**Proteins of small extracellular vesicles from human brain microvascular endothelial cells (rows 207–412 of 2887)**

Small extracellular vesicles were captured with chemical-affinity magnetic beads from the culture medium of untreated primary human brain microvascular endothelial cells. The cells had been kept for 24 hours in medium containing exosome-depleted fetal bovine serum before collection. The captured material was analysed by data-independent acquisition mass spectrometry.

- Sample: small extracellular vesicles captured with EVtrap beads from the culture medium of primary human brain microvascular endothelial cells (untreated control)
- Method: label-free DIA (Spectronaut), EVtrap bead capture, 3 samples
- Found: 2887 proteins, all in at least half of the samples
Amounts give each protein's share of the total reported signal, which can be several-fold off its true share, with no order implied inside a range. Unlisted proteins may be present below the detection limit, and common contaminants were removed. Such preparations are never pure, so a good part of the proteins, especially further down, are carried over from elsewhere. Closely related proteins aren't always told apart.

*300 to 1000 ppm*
- AARS
- ACAT1
- ACTR2
- ADH5
- AHCY
- AP2M1
- APEX1
- ARCN1
- ARF3/ARF1
- ARPC3
- ATIC
- ATP1A1
- BGN
- CACYBP
- CALD1
- CAND1
- CANX
- CAPN1
- CAPN2
- CAPZA2
- CDC37
- CDC42
- CHERP
- CLSTN1
- COL18A1
- COL2A1
- COL4A2
- COL5A2
- COPA
- COPB2
- CORO1B
- DARS
- DCTN2
- DDB1
- DDOST
- DDX17
- DDX39B
- DDX3X
- DHX15
- DLD
- DNAJB4
- DNAJC3
- DPYSL3
- DSTN
- EFEMP1
- EIF2S1
- EIF3A
- EIF3B
- EIF4A3
- ENO3
- ETF1
- ETFB
- EZR
- FBN2
- FERMT2
- FHL2
- FKBP3
- FSTL1
- FUBP1
- GARS
- GNB2
- HIST1H2BK
- HIST1H4A
- HLA-A
- HMGB2
- HNRNPL
- HSPA4
- HYOU1
- IDH2
- INTS11
- KARS
- KCTD12
- KHSRP
- KRT7
- LAMA4
- LAMC1
- LARS
- LDHA
- LMNB2
- MDH2
- MMP14
- MT-CO2
- MYH10
- MYL9
- MYOF
- NANS
- NAP1L1
- NNMT
- NONO
- NRP1
- NUCB1
- OLA1
- P4HB
- PAFAH1B1
- PAM
- PARP1
- PCBP2
- PEBP1
- PFN1
- PGK1
- PIK3R4
- PLOD2
- PLOD3
- PLS3
- POTEE
- PPA1
- PPM1F
- PPP2R1A
- PRDX6
- PRPF19
- PSMC2
- PSMD1
- PSMD2
- PSMD3
- PSME1
- RAB11B
- RAB35
- RAB7A
- RAP1B
- RCC2
- RPL11
- RPL27A
- RPL38
- RPL5
- RPL8
- RPS11
- RPS12
- RPS13
- RPS14
- RPS15A
- RPS16
- RPS18
- RPS2
- RPS25
- RPS4X
- RPS7
- RPS9
- RTN4
- RUVBL2
- S100A13
- SARS
- SF3B3
- SFPQ
- SH3GL1
- SNU13
- SPTAN1
- SRP14
- SRSF1
- SSB
- ST13
- SYNCRIP
- TNPO1
- TP53I3
- TPM2
- TPM3
- TRIOBP
- TUBB
- TUBB1
- TXNDC5
- TXNRD1
- UBE2L3
- UGDH
- USP14
- VARS
- VASP
- VDAC1
- VPS35
- WDR1
- YARS

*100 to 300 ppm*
- ANXA5
- AP2A2
- ARPC1B
- ARPC5
- CARS
- CHST14
- COL6A1
- DNM2
- EEF1B2
- EIF3CL/EIF3C
- ERP29
- FAM213A
- FBLN1
- FKBP4
- HNRNPA3
- HSPH1
- LAMB1
- LDHB
- NQO1
- PCBP1
- PPP1CA
- PRKAR2A
- PRKDC
- PRMT1
- PYGB
- RPN2
- S100A11
- SBDS
- SLC25A3
- SNRNP200
- SNRPB/SNRPN
- SNRPD2
- SRSF7
- TBC1D2B
- TOP1
- VDAC2
- YWHAB